**Rattus norvegicus Dhrs2 (Dehydrogenase/reductase 2)**

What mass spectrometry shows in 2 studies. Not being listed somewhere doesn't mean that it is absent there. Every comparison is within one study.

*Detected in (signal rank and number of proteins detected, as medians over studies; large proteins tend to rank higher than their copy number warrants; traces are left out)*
  submandibular gland — no. 1500 of 4700 (1 study)
  kidney tubules — no. 2000 of 5900 (1 study)
  glomerulus — no. 2600 of 6200 (1 study)